== BT_3983 (SusC homolog) in Bacteroides thetaiotaomicron ==

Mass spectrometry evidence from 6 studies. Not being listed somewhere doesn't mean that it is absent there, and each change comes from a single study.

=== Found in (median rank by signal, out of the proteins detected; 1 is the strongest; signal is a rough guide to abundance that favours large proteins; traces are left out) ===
- cultured cells | #400 of 2000 (3 studies, 340 to 980)
- cultured cells (Bacteroides thetaiotaomicron with Agathobacter rectalis) | #670 of 2000 (1 study)

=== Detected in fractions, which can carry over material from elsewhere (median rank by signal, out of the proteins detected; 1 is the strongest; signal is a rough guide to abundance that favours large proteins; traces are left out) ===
- cultured cells, outer membrane vesicles | #71 of 760 (1 study)
- cultured cells, membranes | #290 of 3200 (1 study)

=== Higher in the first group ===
- egg-white protein vs glucose as sole carbon source, in Bacteroides thetaiotaomicron VPI-5482 cultures in minimal medium: 100-fold (n=3)
- mucin vs glucose as sole carbon source, in Bacteroides thetaiotaomicron VPI-5482 cultures in minimal medium: 26-fold (n=3)
- soy protein vs glucose as sole carbon source, in Bacteroides thetaiotaomicron VPI-5482 cultures in minimal medium: 120-fold (n=3)
- yeast protein vs glucose as sole carbon source, in Bacteroides thetaiotaomicron VPI-5482 cultures in minimal medium: 24-fold (n=3)
- egg-white protein vs yeast protein as sole carbon source, in Bacteroides thetaiotaomicron VPI-5482 cultures in minimal medium: 3.8-fold (n=4)
- co-culture with Agathobacter rectalis vs mono-culture, in Bacteroides thetaiotaomicron grown anaerobically in mGAM medium: 1.8-fold (n=4)

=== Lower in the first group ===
- glucose-6-phosphate dehydrogenase (BT1221) deletion vs wild type, in outer membrane vesicles from cultures of Bacteroides thetaiotaomicron VPI-5482: 2.2-fold (n=5)
- BT1221 (G6PDH) deletion vs wild type, in whole cells of Bacteroides thetaiotaomicron VPI-5482: 1.6-fold (n=6)